# Nectin2 (Nectin-2), Mus musculus

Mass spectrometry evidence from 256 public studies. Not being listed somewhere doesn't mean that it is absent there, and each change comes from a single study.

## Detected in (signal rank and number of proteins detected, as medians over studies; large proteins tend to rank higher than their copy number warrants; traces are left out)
- MIN6 cells [#690 of 8300 (1 study)]
- amniotic fluid [#260 of 530 (1 study)]
- primary neurons [#1100 of 9200 (1 study)]
- urine [#310 of 610 (4 studies, 230 to 730)]
- kidney glomerulus [#1300 of 8800 (1 study)]
- hepatoma cells [#1400 of 8600 (1 study)]
- colon epithelium (Mus musculus with Citrobacter rodentium) [#1200 of 6300 (1 study)]
- small intestine epithelium [#1100 of 4200 (2 studies, 740 to 1500)]
- Hepa 1-6 cells [#1600 of 7800 (1 study)]
- glomerulus [#1500 of 6300 (3 studies, 1000 to 1900)]
- ileum [#1500 of 6100 (1 study)]
- MEF cells [#1500 of 5100 (1 study)]
- testis [#1600 of 5900 (7 studies, 1200 to 2600)]
- intestine [#1700 of 6000 (4 studies, 940 to 3000)]
- jejunum [#1600 of 5400 (3 studies, 1400 to 2700)]
- lymph node fibroblastic reticular cells [#1200 of 2800 (1 study)]
- pericytes [#1600 of 5000 (1 study)]
- pancreatic cancer cells [#1900 of 7100 (1 study)]
- bEnd.3 cells [#1700 of 5300 (2 studies, 1200 to 2100)]
- proximal colon [#1800 of 5900 (1 study)]
- glomeruli [#2300 of 9700 (1 study)]
- cecal submucosal edema [#1000 of 2100 (1 study)]
- distal colon [#1800 of 6000 (1 study)]
- cancer-associated fibroblasts [#1900 of 5500 (1 study)]
- intestinal crypts [#1600 of 3800 (2 studies, 1300 to 1900)]
- intestinal epithelial cells [#2300 of 7300 (1 study)]
- CGR8 cells [#2100 of 6000 (1 study)]
- colon epithelial cells [#2100 of 5800 (4 studies, 1900 to 2400)]
- renal proximal tubule cells [#1200 of 2000 (1 study)]
- small intestine [#2300 of 6900 (1 study)]
- pancreatic cancer organoids [#2000 of 5100 (1 study)]
- intestinal organoids [#1900 of 4600 (3 studies, 1600 to 4000)]
- podocytes [#2400 of 7400 (1 study)]
- lung fibroblasts [#2400 of 7100 (1 study)]
- hepatocytes [#2300 of 6600 (3 studies, 930 to 3100)]
- liver endothelial cells [#1900 of 4100 (1 study)]
- large intestine [#2500 of 7300 (1 study)]
- pulmonary artery smooth muscle cells [#1400 of 2200 (1 study)]
- cardiomyocytes [#2200 of 5500 (1 study)]
- cortical neurons [#2400 of 6500 (4 studies, 2100 to 2700)]
- colon [#2600 of 7500 (5 studies, 2200 to 3500)]
- LM3 cells [#2300 of 5800 (1 study)]
- pancreatic epithelial cells [#2300 of 5400 (1 study)]
- cardiac outflow tract [#2500 of 6200 (1 study)]
- primary hepatocytes [#2200 of 4900 (2 studies, 1400 to 3100)]
- mIMCD-3 cells [#2300 of 5100 (2 studies, 2200 to 2400)]
- small cell lung cancer cells [#2400 of 5700 (1 study)]
- embryo [#2500 of 5700 (1 study)]
- ovary [#2800 of 6900 (2 studies, 2400 to 3200)]
- fibroblasts [#3100 of 7900 (1 study)]
- brown adipose tissue [#2600 of 5600 (6 studies, 2000 to 3400)]
- liver sinusoidal endothelial cells [#2900 of 6500 (1 study)]
- gonadal adipose tissue [#2900 of 6400 (1 study)]
- mini-oocytes [#2800 of 6000 (1 study)]
- cortical astrocytes [#3000 of 6500 (1 study)]
- pluripotent stem cells [#3100 of 7000 (1 study)]
- heart [#2800 of 5500 (9 studies, middle half 2400 to 3500)]
- embryonic stem cells [#2800 of 5500 (18 studies, middle half 2300 to 3100)]
- KP-1 cells [#2300 of 3600 (1 study)]
- cecum [#2500 of 4200 (1 study)]
- skin fibroblasts [#2800 of 5400 (1 study)]
- head [#2900 of 5800 (1 study)]
- submandibular gland [#2300 of 3600 (1 study)]
- cortical cultures (Mus musculus with Human alphaherpesvirus 1) [#2500 of 4100 (1 study)]
- GT1-7 cells [#2400 of 3700 (1 study)]
- kidney [#3200 of 6600 (13 studies, middle half 2700 to 3700)]
- KPK cells [#2400 of 3700 (1 study)]
- retina [#3000 of 5800 (5 studies, 2900 to 3600)]
- cortical cultures [#2600 of 4200 (1 study)]
- sublingual gland [#2500 of 3900 (1 study)]
- liver [#3100 of 5700 (42 studies, middle half 2800 to 3400)]
- blastocyst [#2900 of 5100 (2 studies, 2300 to 3600)]
- lung [#3300 of 6300 (11 studies, middle half 2500 to 3400)]
- colon (Mus musculus with Citrobacter rodentium) [#2800 of 4700 (1 study)]
- alveolar type 2 cells [#2500 of 3700 (1 study)]
- somites [#3700 of 7500 (1 study)]
- visceral adipose tissue [#4000 of 8700 (1 study)]
- full-grown oocytes [#2800 of 4200 (1 study)]
- cultured microglia [#3600 of 7000 (1 study)]
- posterior presomitic mesoderm [#3700 of 7400 (1 study)]
- subcutaneous adipose tissue [#4000 of 8700 (1 study)]
- embryonic cerebral cortex [#3400 of 6200 (2 studies)]
- embryonic fibroblasts [#3500 of 6500 (16 studies, middle half 2600 to 4400)]
- stomach [#3800 of 7700 (3 studies, 3700 to 4300)]
- left ventricle [#3100 of 5000 (2 studies, 2700 to 3400)]
- anterior presomitic mesoderm [#3800 of 7500 (1 study)]
- spinal cord neural stem cells [#3200 of 5400 (1 study)]
- pancreas [#3900 of 7400 (2 studies, 3800 to 3900)]
- spinal cord stem cell cultures [#3900 of 7700 (1 study)]
- epididymal white adipose tissue [#3700 of 6700 (2 studies, 3400 to 3900)]
- heart left ventricle [#3300 of 5100 (1 study)]
- subcutaneous white adipose tissue [#3900 of 7100 (2 studies, 3000 to 4800)]
- gastruloids [#3500 of 5500 (1 study)]
- hippocampal neurons [#4000 of 7300 (2 studies)]
- sciatic nerve [#4000 of 7000 (3 studies, 4000 to 4700)]
- adipose tissue [#3900 of 6500 (1 study)]
- tenocytes [#3800 of 6200 (1 study)]
- dorsal root ganglion [#4500 of 8800 (2 studies)]
- lung adenocarcinoma cells [#3600 of 5500 (1 study)]
- thoracic aorta [#4400 of 7900 (1 study)]
- brain [#4400 of 7700 (4 studies, 2800 to 6400)]
- cerebral cortex [#3900 of 6100 (2 studies, 1800 to 6000)]
- NIH-3T3 cells [#3800 of 5700 (3 studies, 1800 to 4000)]
- hippocampus [#4300 of 7200 (2 studies, 4200 to 4500)]
- skeletal muscle [#4600 of 7500 (2 studies, 3700 to 5400)]
- pancreatic islets [#4900 of 8500 (2 studies, 4200 to 5600)]
- mammary xenograft tumor (Homo sapiens with Mus musculus) [#4800 of 8100 (1 study)]
- NSC-34 cells [#4300 of 6300 (1 study)]
- bone marrow-derived macrophages [#4900 of 8000 (2 studies, 4600 to 5100)]
- CD8+ T cells [#4900 of 7700 (1 study)]
- gonadal white adipocytes [#4900 of 7600 (1 study)]
- C2C12 cells [#4900 of 7200 (1 study)]
- B16-F10 cells [#4900 of 7400 (1 study)]
- embryo head [#5000 of 7400 (1 study)]
- BV-2 cells [#5200 of 8100 (1 study)]
- spleen [#5400 of 8600 (3 studies, 5100 to 6100)]

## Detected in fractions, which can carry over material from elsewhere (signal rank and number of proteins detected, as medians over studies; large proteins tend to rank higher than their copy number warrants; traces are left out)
- embryonic fibroblasts, cell surface [#23 of 570 (1 study)]
- embryonic stem cells, cell surface [#120 of 1000 (1 study)]
- pancreatic cancer cells, cell surface [#95 of 590 (1 study)]
- liver, extracellular matrix [#210 of 2800 (1 study)]
- small intestinal epithelial cells, membranes [#400 of 6400 (1 study)]
- 8661 pancreatic cancer cells, culture medium [#300 of 2600 (1 study)]
- dermal microvascular endothelial cells, extracellular vesicles [#350 of 3300 (1 study)]
- B16-F1R2 cells, extracellular vesicles [#330 of 1500 (1 study)]
- E0771 LM2 cells, plasma membrane [#690 of 3300 (1 study)]
- hepatic stellate cells, membranes [#740 of 3900 (1 study)]
- cancer-associated fibroblasts, culture medium [#870 of 3400 (1 study)]
- bone marrow, membranes [#1600 of 8900 (1 study)]

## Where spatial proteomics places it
- plasma membrane [cortical neurons, primary neurons, kidney, liver, E14TG2a cells]

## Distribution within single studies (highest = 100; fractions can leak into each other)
- cultured microglia 100, BV-2 cells 40, microglia 1
- liver 100, kidney 76, brain 54
- large intestine 100, gonadal adipose tissue 76, kidney 72, subcutaneous white adipose tissue 71, down to brain 23
- fractions of neural stem cells: nucleus 100, whole 53, cytosol 19
- fractions of 4T1 cells: motile vesicles 100, small extracellular vesicles 39, blebbisomes 33, 2800 g pellet 18, down to large extracellular vesicles 13

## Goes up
- secreted proteins in concentrated culture supernatant of mouse 9091 pancreatic cancer cells | trametinib plus nintedanib (3 days) vs untreated | 2-fold (n=3)
- secreted proteins in concentrated culture supernatant of mouse 9091 pancreatic cancer cells | trametinib plus nintedanib (7 days) vs untreated | 2.8-fold (n=3)
- mouse embryonic fibroblasts and early iPSC colonies during reprogramming with Yamanaka factors | CYLD-deficient vs wild-type, day 3 of reprogramming | 2.6-fold (n=3)
- mouse embryonic stem cells (E14TG2a) differentiated towards epiblast-like cells | 72 h of epiblast-like cell induction vs untreated | 1.7-fold (n=4)
- Lin-negative leukemia stem cells sorted from spleens of leukemic mice | Slc6a6 (TauT) knockout vs wild type | 1.7-fold (n=5)
- liver of male C57BL/6J mice | cold (5 °C) vs thermoneutral (30 °C), 3 weeks | 1.7-fold (n=8)
- mouse embryonic fibroblast (MEF) cells | osmotic stress (sucrose 450 mosm/L, 24 h) vs control medium, both mock transfected | 1.7-fold (n=5)
- mouse embryonic fibroblast (MEF) cells | osmotic stress (sucrose 450 mosm/L, 24 h) vs control medium, both Bpgm knockdown | 1.8-fold (n=5)
- oocyte-like cells (mini-oocytes) induced in culture from mouse embryonic stem cells vs fully grown oocytes collected from ovaries of mice | 8F mini-oocytes (day 21) vs in vivo fully grown oocytes | 2.9-fold (n=3)
- MutuDC dendritic cell line from mouse | CpG vs mock | 5.1-fold (n=3)
- MutuDC dendritic cell line from mouse | bafilomycin A1 vs mock | 4.7-fold (n=3)
- preosteoclasts derived from mouse bone marrow cells cultured with M-CSF | RANKL vs no RANKL, both with M-CSF and arginine | quantified only in RANKL + Arg (n=4)
- phagosomes isolated from RAW264.7 mouse macrophages | IFN-γ activation vs resting | quantified only in IFN-γ (n=3)
- sorted male germ cells from mouse testis | early pachytene vs zygotene spermatocytes | 2.6-fold (n=3)

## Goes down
- amniotic fluid of mouse fetuses | day 17 vs day 11 | 10-fold (n=3)
- brain of C57BL/6J mice | 4 weeks vs 1 week of age | 3.8-fold (n=9)
- cultured mouse cells with mutant ZNG1 vs cultured mouse cells with wild-type ZNG1 | ZNG1 mutant vs wild type, both with Beng50 | 1.6-fold (n=4)
- mouse embryonic fibroblasts and early iPSC colonies during reprogramming with Yamanaka factors | day 3 vs day 0 of reprogramming, wild-type | 4.9-fold (n=3)
- mouse embryonic fibroblasts and early iPSC colonies during reprogramming with Yamanaka factors | day 3 vs day 0 of reprogramming, CYLD-deficient | 2.8-fold (n=3)
- cranial motor neurons induced from mouse embryonic stem cells | cyclopiazonic acid (36 h) vs untreated | 1.4-fold (n=2)
- mouse embryonic stem cell-derived gastruloids | 48 h vs 0 h | 1.5-fold (n=3)
- mouse embryonic stem cell-derived gastruloids | 120 h vs 0 h | 1.7-fold (n=3)
- medium conditioned for 24 h by gonadal white adipose tissue adipocytes from high-fat-diet-fed mice | medium from Atg7 knockout adipocytes vs medium from wild type adipocytes, both on high-fat diet | 3.1-fold (n=4)
- heart tissue of mice | heterozygous Chchd10 mutant knock-in vs wild type | 1.5-fold (n=4)
- mouse kidney medullary (KM) cells | ethanol vs untreated, in wild-type cells | quantified only in WT untreated (n=3)
- mitochondria isolated from liver of adult C3H/HeJ mice | DEN-induced tumor vs saline-treated liver | 2.4-fold (n=8)
- mitochondria isolated from liver of adult C3H/HeJ mice | DEN-induced tumor vs nontumor tissue of DEN-treated mice | 2.2-fold (n=9)
- liver of male C57BL/6 mice | CCl4 vs olive oil control | 1.4-fold (n=3)
- mouse NIH-3T3 fibroblasts | valinomycin vs vehicle | 2.4-fold (n=3)
- conditioned medium of cultured pancreatic cancer cells derived from KPCP mouse tumors | BB94 vs DMSO | 2.3-fold (n=3)
- primary hepatocytes isolated from liver of adult male C57BL/6NTac mice and 2D-cultured vs liver of adult male C57BL/6NTac mice | 24 h 2D culture of primary hepatocytes vs whole liver | 2-fold (n=8)
- 24 h urine collections from adult LRP2(fl/fl);apoE-Cre mice | proximal tubule megalin deletion vs Cre-negative control, before cardiac arrest and CPR | 3.4-fold (n=2)

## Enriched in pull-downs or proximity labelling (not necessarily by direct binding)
- streptavidin pull-downs of V5-FZD4-BioID from mouse bEnd.3 brain endothelial cells vs streptavidin pull-downs of GFP-BioID from mouse bEnd.3 brain endothelial cells | FZD4-BioID pull-down vs GFP-BioID pull-down | 170-fold (n=2)
- anti-HA pull-downs from IFN-γ-stimulated mGBP2-knockout mouse embryonic fibroblasts | HA-mGBP2 pull-down vs empty vector pull-down, both infected with Toxoplasma gondii ME49 for 2 h | 7.7-fold (n=5)

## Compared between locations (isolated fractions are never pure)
- extracellular vesicles from mouse 4T1 breast cancer cells | MoVes vs small EVs | 2.8-fold higher (n=3)
- extracellular vesicles from mouse 4T1 breast cancer cells | MoVes vs large EVs | 6.7-fold higher (n=3)
- Mus musculus | brain capillary fraction vs whole brain lysate | 1.6-fold higher (n=4)
- FACS-sorted cells from mouse embryonic stem cell-derived gastruloids | BFP-positive vs reporter-negative cells | 1.5-fold higher (n=3)
- FACS-sorted cells from mouse embryonic stem cell-derived gastruloids | RFP-positive vs reporter-negative cells | 1.9-fold higher (n=3)
- Mus musculus | kidney vs brain | 1.4-fold higher (n=2)
- Mus musculus nuclear extract | kidney vs liver, ZT4 | 2-fold higher (n=3)
- Mus musculus | liver vs brain | 1.8-fold higher (n=2)
- Mus musculus nuclear extract | lung vs liver, ZT7 | 2-fold higher (n=3)
- Mus musculus nuclear extract | lung vs liver, ZT10 | 1.7-fold higher (n=3)
- mouse neural stem cells | nucleus vs whole cell input | 1.9-fold higher (n=4)
- mouse neural stem cells | nucleus vs cytosol | 4.7-fold higher (n=4)
- Mus musculus | epithelial cell-enriched fraction vs whole jejunum tissue | 1.9-fold higher (n=9)

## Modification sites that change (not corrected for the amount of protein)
- S424 phosphorylation (P32507): mouse 3T3-L1 adipocytes differentiated in culture | chronic insulin vs untreated, both insulin-stimulated | 1.7-fold higher (n=4)
- S424 phosphorylation (P32507): mouse 3T3-L1 adipocytes differentiated in culture | TNF vs untreated, both insulin-stimulated | 2.7-fold higher (n=4)
- S514 phosphorylation (P32507): mouse 3T3-L1 adipocytes differentiated in culture | insulin (100 nM, 10 min) vs no insulin, in control cells | quantified only in control insulin (n=6)
- T401 phosphorylation (P32507): liver of mice | long-acting glucagon analogue vs vehicle, chow diet | 2.1-fold lower (n=4)